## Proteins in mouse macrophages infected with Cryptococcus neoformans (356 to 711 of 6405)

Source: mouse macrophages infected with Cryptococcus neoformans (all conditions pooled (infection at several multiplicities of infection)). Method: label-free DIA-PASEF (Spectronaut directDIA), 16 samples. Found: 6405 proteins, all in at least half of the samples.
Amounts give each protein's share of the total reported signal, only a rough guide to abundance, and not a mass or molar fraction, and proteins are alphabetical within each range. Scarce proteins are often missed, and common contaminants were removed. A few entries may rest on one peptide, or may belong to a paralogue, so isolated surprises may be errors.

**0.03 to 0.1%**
ATP-binding cassette sub-family E member 1 (Abce1); Costars family protein ABRACL (Abracl); Acetyl-CoA acetyltransferase, mitochondrial (Acat1); 4-trimethylaminobutyraldehyde dehydrogenase (Aldh9a1); Acidic leucine-rich nuclear phosphoprotein 32 family member A (Anp32a); AP-2 complex subunit beta (Ap2b1); Actin-related protein 2/3 complex subunit 3 (Arpc3); ATP synthase F(0) complex subunit e, mitochondrial (Atp5me); ATP synthase F(0) complex subunit g, mitochondrial (Atp5mg); V-type proton ATPase subunit d 1 (Atp6v0d1); V-type proton ATPase catalytic subunit A (Atp6v1a); V-type proton ATPase subunit B, brain isoform (Atp6v1b2); Bleomycin hydrolase (Blmh); BolA-like protein 2 (Bola2); Mitotic checkpoint protein BUB3 (Bub3); Multifunctional protein CAD (Cad); F-actin-capping protein subunit beta (Capzb); T-complex protein 1 subunit epsilon (Cct5); Hsp90 co-chaperone Cdc37 (Cdc37).
Voltage-dependent ion-selective channel, putative (CNC05830) from Cryptococcus neoformans; Sm protein F (CND03220) from Cryptococcus neoformans; Structural constituent of ribosome, putative (CNF00670) from Cryptococcus neoformans; Clathrin heavy chain (CNJ03270) from Cryptococcus neoformans; Coatomer subunit alpha (Copa); Cytochrome c oxidase subunit 6B1 (Cox6b1); DNA damage-binding protein 1 (Ddb1); ATP-dependent RNA helicase DDX1 (Ddx1); Dihydrofolate reductase (Dhfr); ATP-dependent RNA helicase DHX15 (Dhx15); Cytoplasmic dynein 1 heavy chain 1 (Dync1h1); Eukaryotic translation initiation factor 3 subunit A (Eif3a); Eukaryotic translation initiation factor 3 subunit F (Eif3f); Eukaryotic translation initiation factor 3 subunit L (Eif3l); Eukaryotic translation initiation factor 4 gamma 1 (Eif4g1); Eukaryotic translation initiation factor 6 (Eif6); ELAV-like protein 1 (Elavl1); Bifunctional glutamate/proline--tRNA ligase (Eprs1); Electron transfer flavoprotein subunit alpha, mitochondrial (Etfa).
Electron transfer flavoprotein subunit beta (Etfb); Fatty acid-binding protein, adipocyte (Fabp4); Phenylalanine--tRNA ligase beta subunit (Farsb); High affinity immunoglobulin epsilon receptor subunit gamma (Fcer1g); Fumarate hydratase, mitochondrial (Fh); Peptidyl-prolyl cis-trans isomerase FKBP3 (Fkbp3); Filamin-C (Flnc); Ferritin light chain 1 (Ftl1); Far upstream element-binding protein 1 (Fubp1); Galactokinase (Galk1); Glyceraldehyde-3-phosphate dehydrogenase (GPD) from Cryptococcus neoformans; Progranulin (Grn); Glutathione reductase, mitochondrial (Gsr); Glutathione S-transferase Mu 1 (Gstm1); Trifunctional enzyme subunit beta, mitochondrial (Hadhb); Hematopoietic lineage cell-specific protein (Hcls1); Heat shock protein 105 kDa (Hsph1); Isoleucine--tRNA ligase, cytoplasmic (Iars1); Inosine-5'-monophosphate dehydrogenase 2 (Impdh2).
Importin-5 (Ipo5); Importin-7 (Ipo7); Ras GTPase-activating-like protein IQGAP1 (Iqgap1); Importin subunit beta-1 (Kpnb1); La-related protein 1 (Larp1); Leucine--tRNA ligase, cytoplasmic (Lars1); LIM and SH3 domain protein 1 (Lasp1); Core histone macro-H2A.1 (Macroh2a1); Methionine--tRNA ligase, cytoplasmic (Mars1); S-adenosylmethionine synthase isoform type-2 (Mat2a); DNA replication licensing factor MCM2 (Mcm2); DNA replication licensing factor MCM3 (Mcm3); Large ribosomal subunit protein bL12m (Mrpl12); S-methyl-5'-thioadenosine phosphorylase (Mtap); C-1-tetrahydrofolate synthase, cytoplasmic (Mthfd1); Myosin-9 (Myh9); Nascent polypeptide-associated complex subunit alpha, muscle-specific form (Naca); Asparagine--tRNA ligase, cytoplasmic (Nars1); RNA cytidine acetyltransferase (Nat10).
Cytochrome c oxidase subunit NDUFA4 (Ndufa4); Nucleoside diphosphate kinase A (Nme1); 28S rRNA (cytosine-C(5))-methyltransferase (Nop2); Nucleolar protein 56 (Nop56); Nucleolar protein 58 (Nop58); RNA cytosine C(5)-methyltransferase NSUN2 (Nsun2); Ornithine aminotransferase, mitochondrial (Oat); Obg-like ATPase 1 (Ola1); Proliferating cell nuclear antigen (Pcna); Peptidyl-prolyl cis-trans isomerase B (Ppib); Serine/threonine-protein phosphatase PP1-alpha catalytic subunit (Ppp1ca); Serine/threonine-protein phosphatase 2A 65 kDa regulatory subunit A alpha isoform (Ppp2r1a); Thioredoxin-dependent peroxide reductase, mitochondrial (Prdx3); Peroxiredoxin-5, mitochondrial (Prdx5); Prolyl endopeptidase (Prep); Pre-mRNA-processing factor 19 (Prpf19); Serine protease 33 (Prss33); Proteasome subunit beta type-1 (Psmb1); 26S proteasome regulatory subunit 4 (Psmc1).
26S proteasome regulatory subunit 7 (Psmc2); 26S proteasome non-ATPase regulatory subunit 11 (Psmd11); 26S proteasome non-ATPase regulatory subunit 6 (Psmd6); Prostaglandin E synthase 3 (Ptges3); Serine/threonine-protein phosphatase 2A activator (Ptpa); Ras-related protein Rab-1A (Rab1a); Ran GTPase-activating protein 1 (Rangap1); RNA-binding protein 14 (Rbm14); Large ribosomal subunit protein uL1 (Rpl10a); Large ribosomal subunit protein eL28 (Rpl28); Large ribosomal subunit protein eL32 (Rpl32); Small ribosomal subunit protein eS27-like (Rps27l); Succinate dehydrogenase [ubiquinone] flavoprotein subunit, mitochondrial (Sdha); Succinate dehydrogenase [ubiquinone] iron-sulfur subunit, mitochondrial (Sdhb); Serpin B6 (Serpinb6); Adapter Sh3bgrl (Sh3bgrl); Sorting nexin-1 (Snx1); Superoxide dismutase [Cu-Zn] (Sod1); Serine-threonine kinase receptor-associated protein (Strap).
Transaldolase (Taldo1); Transmembrane emp24 domain-containing protein 10 (Tmed10); Tripeptidyl-peptidase 2 (Tpp2); Translationally-controlled tumor protein (Tpt1); Heat shock protein 75 kDa, mitochondrial (Trap1); Transcription intermediary factor 1-beta (Trim28); Multifunctional methyltransferase subunit TRM112-like protein (Trmt112); Tubulin alpha-4A chain (Tuba4a); Elongation factor Tu, mitochondrial (Tufm); Ubiquitin-conjugating enzyme E2 L3 (Ube2l3); NEDD8-conjugating enzyme Ubc12 (Ube2m); Ubiquitin-conjugating enzyme E2 variant 1 (Ube2v1); Ubiquitin carboxyl-terminal hydrolase 14 (Usp14); Valine--tRNA ligase (Vars1); Synaptic vesicle membrane protein VAT-1 homolog (Vat1); WAS/WASL-interacting protein family member 1 (Wipf1); Y-box-binding protein 1 (Ybx1).

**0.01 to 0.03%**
Acetoacetyl-CoA synthetase (Aacs); Alanine--tRNA ligase, cytoplasmic (Aars1); ATP-binding cassette sub-family F member 1 (Abcf1); ATP-binding cassette sub-family F member 2 (Abcf2); 3-ketoacyl-CoA thiolase A, peroxisomal (Acaa1a); 3-ketoacyl-CoA thiolase, mitochondrial (Acaa2); Long-chain specific acyl-CoA dehydrogenase, mitochondrial (Acadl); Medium-chain specific acyl-CoA dehydrogenase, mitochondrial (Acadm); Aminoacylase-1 (Acy1); Alcohol dehydrogenase class-3 (Adh5); Activator of 90 kDa heat shock protein ATPase homolog 1 (Ahsa1); Apoptosis-inducing factor 1, mitochondrial (Aifm1); Polyunsaturated fatty acid lipoxygenase ALOX12 (Alox12); Annexin A1 (Anxa1); Annexin A3 (Anxa3); AP-1 complex subunit beta-1 (Ap1b1); Apoptosis inhibitor 5 (Api5); Coatomer subunit delta (Arcn1); Rho GTPase-activating protein 1 (Arhgap1); ADP-ribosylation factor-like protein 8B (Arl8b); Sarcoplasmic/endoplasmic reticulum calcium ATPase 2 (Atp2a2); ATP synthase F(0) complex subunit f, mitochondrial (Atp5mf); ATP synthase peripheral stalk subunit b, mitochondrial (Atp5pb); V-type proton ATPase subunit B, kidney isoform (Atp6v1b1); Branched-chain-amino-acid aminotransferase, mitochondrial (Bcat2); Cullin-associated NEDD8-dissociated protein 1 (Cand1); Cysteine--tRNA ligase, cytoplasmic (Cars1).
Catalase (Cat); Platelet glycoprotein 4 (Cd36); Cell division control protein 42 homolog (Cdc42); Cell division cycle 5-like protein (Cdc5l); CUGBP Elav-like family member 1 (Celf1); Methylosome subunit pICln (Clns1a); UMP-CMP kinase (Cmpk1); Prohibitin (CNA00070) from Cryptococcus neoformans; Isocitrate dehydrogenase [NAD] subunit 2, mitochondrial (CNA04610) from Cryptococcus neoformans; Nucleolar protein 2 (CNB02220) from Cryptococcus neoformans; Tubulin alpha chain (CNB02810) from Cryptococcus neoformans; Chaperonin GroES (CNB03800) from Cryptococcus neoformans; Ribosomal protein S20, putative (CNC01410) from Cryptococcus neoformans; Tubulin beta chain (CNC03260) from Cryptococcus neoformans; 40S ribosomal protein S12 (CNC03760) from Cryptococcus neoformans; Transketolase (CND00940) from Cryptococcus neoformans; Glutathione transferase, putative (CND01340) from Cryptococcus neoformans; Malate dehydrogenase (CNG03490) from Cryptococcus neoformans; Iron-sulfur cluster biogenesis chaperone, mitochondrial (CNL04260) from Cryptococcus neoformans; ADP/ATP translocase (CNM01090) from Cryptococcus neoformans; Chaperone, putative (CNM01520) from Cryptococcus neoformans; Coatomer subunit beta' (Copb2); Coactosin-like protein (Cotl1); Cold shock domain-containing protein E1 (Csde1); Disabled homolog 2 (Dab2); DAZ-associated protein 1 (Dazap1); Probable ATP-dependent RNA helicase DDX27 (Ddx27).
ATP-dependent RNA helicase DDX39A (Ddx39a); Probable ATP-dependent RNA helicase DDX46 (Ddx46); Probable ATP-dependent RNA helicase DDX6 (Ddx6); Protein DEK (Dek); DNA (cytosine-5)-methyltransferase 1 (Dnmt1); EF-hand domain-containing protein D2 (Efhd2); 116 kDa U5 small nuclear ribonucleoprotein component (Eftud2); Eukaryotic translation initiation factor 2A (Eif2a); Eukaryotic translation initiation factor 2 subunit 1 (Eif2s1); Eukaryotic translation initiation factor 2 subunit 2 (Eif2s2); Eukaryotic translation initiation factor 3 subunit E (Eif3e); Eukaryotic translation initiation factor 3 subunit G (Eif3g); Eukaryotic translation initiation factor 3 subunit I (Eif3i); Eukaryotic translation initiation factor 3 subunit J-A (Eif3j1/Eif3j2); Enhancer of rudimentary homolog (Erh); F-box and leucine-rich protein 22 (Fbxl22); Low affinity immunoglobulin gamma Fc region receptor III (Fcgr3); Farnesyl pyrophosphate synthase (Fdps); Fermitin family homolog 3 (Fermt3); Peptidyl-prolyl cis-trans isomerase FKBP2 (Fkbp2); Glycine--tRNA ligase (Gars1); Trifunctional purine biosynthetic protein adenosine-3 (Gart); Glycine cleavage system H protein, mitochondrial (Gcsh); ATPase GET3 (Get3); Lactoylglutathione lyase (Glo1); Glyoxalase domain-containing protein 4 (Glod4); Glutaredoxin-3 (Glrx3).
Glutaminase kidney isoform, mitochondrial (Gls); Guanine nucleotide-binding protein G(I)/G(S)/G(T) subunit beta-1 (Gnb1); Glucosamine-6-phosphate deaminase 1 (Gnpda1); GrpE protein homolog 1, mitochondrial (Grpel1); Beta-glucuronidase (Gusb); Trifunctional enzyme subunit alpha, mitochondrial (Hadha); Hepatoma-derived growth factor (Hdgf); Vigilin (Hdlbp); Hexokinase-2 (Hk2); High mobility group protein B2 (Hmgb2); Heterogeneous nuclear ribonucleoprotein L-like (Hnrnpll); Very-long-chain 3-oxoacyl-CoA reductase (Hsd17b12); Peroxisomal multifunctional enzyme type 2 (Hsd17b4); Histone H2B (HTB1) from Cryptococcus neoformans; Hypoxia up-regulated protein 1 (Hyou1); Insulin-degrading enzyme (Ide); Inositol monophosphatase 1 (Impa1); Importin-4 (Ipo4); Lysine--tRNA ligase (Kars1); KH domain-containing, RNA-binding, signal transduction-associated protein 1 (Khdrbs1); Lysosome-associated membrane glycoprotein 1 (Lamp1); Lysosome-associated membrane glycoprotein 2 (Lamp2); Cytosol aminopeptidase (Lap3); Galectin-1 (Lgals1); Leucine-rich PPR motif-containing protein, mitochondrial (Lrpprc); Microtubule-associated protein 1S (Map1s); Microtubule-associated protein RP/EB family member 1 (Mapre1).
Matrin-3 (Matr3); DNA replication licensing factor MCM4 (Mcm4); DNA replication licensing factor MCM5 (Mcm5); DNA replication licensing factor MCM6 (Mcm6); DNA replication licensing factor MCM7 (Mcm7); Methionine aminopeptidase 2 (Metap2); Macrophage-expressed gene 1 protein (Mpeg1); Metastasis-associated protein MTA2 (Mta2); Mitochondrial carrier homolog 2 (Mtch2); Bifunctional methylenetetrahydrofolate dehydrogenase/cyclohydrolase, mitochondrial (Mthfd2); MYG1 exonuclease (Myg1); Myosin regulatory light chain 12B (Myl12b); N-alpha-acetyltransferase 15, NatA auxiliary subunit (Naa15); Nicotinamide phosphoribosyltransferase (Nampt); N-acetylneuraminate-9-phosphate synthase (Nans); NADH-ubiquinone oxidoreductase 75 kDa subunit, mitochondrial (Ndufs1); Glycylpeptide N-tetradecanoyltransferase 1 (Nmt1); Non-POU domain-containing octamer-binding protein (Nono); Ribosome biogenesis protein NSA2 homolog (Nsa2); Vesicle-fusing ATPase (Nsf); 5'(3')-deoxyribonucleotidase, cytosolic type (Nt5c); Nuclear pore complex protein Nup214 (Nup214); Ubiquitin thioesterase OTUB1 (Otub1); Succinyl-CoA:3-ketoacid coenzyme A transferase 1, mitochondrial (Oxct1); Platelet-activating factor acetylhydrolase IB subunit beta (Pafah1b1); Serine/threonine-protein kinase PAK 3 (Pak3); Phosphoenolpyruvate carboxykinase [GTP], mitochondrial (Pck2).
Programmed cell death 6-interacting protein (Pdcd6ip); Pyruvate dehydrogenase E1 component subunit beta, mitochondrial (Pdhb); Pyridoxal kinase (Pdxk); Pescadillo homolog (Pes1); Phosphoribosylformylglycinamidine synthase (Pfas); Prefoldin subunit 2 (Pfdn2); ATP-dependent 6-phosphofructokinase, platelet type (Pfkp); Presequence protease, mitochondrial (Pitrm1); Plectin (Plec); NADPH--cytochrome P450 reductase (Por); Peptidyl-prolyl cis-trans isomerase D (Ppid); Serine/threonine-protein phosphatase PP1-gamma catalytic subunit (Ppp1cc); Serine/threonine-protein phosphatase 2A catalytic subunit beta isoform (Ppp2cb); Peroxiredoxin-4 (Prdx4); Glucosidase 2 subunit beta (Prkcsh); Protein arginine N-methyltransferase 1 (Prmt1); Pre-mRNA-processing-splicing factor 8 (Prpf8); Proteasome subunit alpha type-1 (Psma1); Proteasome subunit alpha type-3 (Psma3); Proteasome subunit alpha type-4 (Psma4); Proteasome subunit alpha type-5 (Psma5); 26S proteasome regulatory subunit 6A (Psmc3); 26S proteasome regulatory subunit 10B (Psmc6); 26S proteasome non-ATPase regulatory subunit 1 (Psmd1); 26S proteasome non-ATPase regulatory subunit 3 (Psmd3); 26S proteasome non-ATPase regulatory subunit 4 (Psmd4); 26S proteasome non-ATPase regulatory subunit 7 (Psmd7).
Poly(U)-binding-splicing factor PUF60 (Puf60); Ras-related protein Rab-18 (Rab18); Ras-related protein Rab-5A (Rab5a); Ras-related C3 botulinum toxin substrate 2 (Rac2); Replication protein A 70 kDa DNA-binding subunit (Rpa1); Large ribosomal subunit protein eL19 (Rpl19); Dolichyl-diphosphooligosaccharide--protein glycosyltransferase subunit 2 (Rpn2); Small ribosomal subunit protein eS17 (Rps17); Small ribosomal subunit protein eS24 (Rps24); Small ribosomal subunit protein eS26 (Rps26); Small ribosomal subunit protein eS28 (Rps28); Ribonucleoside-diphosphate reductase large subunit (Rrm1); RNA-splicing ligase RtcB homolog (Rtcb); Deoxynucleoside triphosphate triphosphohydrolase SAMHD1 (Samhd1); Stromal cell-derived factor 2-like protein 1 (Sdf2l1); Splicing factor 3B subunit 1 (Sf3b1); Splicing factor 3B subunit 3 (Sf3b3); Small glutamine-rich tetratricopeptide repeat-containing protein alpha (Sgta); Serine hydroxymethyltransferase, cytosolic (Shmt1); ADP/ATP translocase 1 (Slc25a4); U5 small nuclear ribonucleoprotein 200 kDa helicase (Snrnp200); U1 small nuclear ribonucleoprotein 70 kDa (Snrnp70); U2 small nuclear ribonucleoprotein A' (Snrpa1); Small nuclear ribonucleoprotein Sm D2 (Snrpd2); Serine/arginine repetitive matrix protein 2 (Srrm2); Transcriptional coregulator SSA1 (SSA1) from Cryptococcus neoformans; Translocon-associated protein subunit delta (Ssr4).
FACT complex subunit SSRP1 (Ssrp1); FACT complex subunit SPT16 (Supt16h); Threonine--tRNA ligase 1, cytoplasmic (Tars1); Treacle protein (Tcof1); Very-long-chain enoyl-CoA reductase (Tecr); Thimet oligopeptidase (Thop1); Mitochondrial import inner membrane translocase subunit TIM50 (Timm50); Thymosin beta-4 (Tmsb4x); Nucleoprotein TPR (Tpr); Tubulin beta-6 chain (Tubb6); Thioredoxin domain-containing protein 17 (Txndc17); Thioredoxin domain-containing protein 5 (Txndc5); Ubiquitin-like modifier-activating enzyme 1 (Uba1); Ubiquitin carboxyl-terminal hydrolase isozyme L3 (Uchl3); Ubiquitin carboxyl-terminal hydrolase isozyme L5 (Uchl5); Ubiquitin-fold modifier 1 (Ufm1); UDP-glucose:glycoprotein glucosyltransferase 1 (Uggt1); UTP--glucose-1-phosphate uridylyltransferase (Ugp2); Regulator of nonsense transcripts 1 (Upf1); Cytochrome b-c1 complex subunit 7 (Uqcrb); Cytochrome b-c1 complex subunit 2, mitochondrial (Uqcrc2); Cytochrome b-c1 complex subunit Rieske, mitochondrial (Uqcrfs1); Ubiquitin carboxyl-terminal hydrolase 5 (Usp5); Vasodilator-stimulated phosphoprotein (Vasp); Prefoldin subunit 3 (Vbp1); Non-selective voltage-gated ion channel VDAC3 (Vdac3); Vacuolar protein sorting-associated protein 26A (Vps26a).
Vacuolar protein sorting-associated protein 4B (Vps4b); von Willebrand factor A domain-containing protein 5A (Vwa5a); Wings apart-like protein homolog (Wapl); Tryptophan--tRNA ligase, cytoplasmic (Wars1); WD repeat-containing protein 43 (Wdr43); Tyrosine--tRNA ligase, cytoplasmic (Yars1); Y-box-binding protein 3 (Ybx3); 14-3-3 protein theta (Ywhaq); Zinc finger protein 706 (Znf706).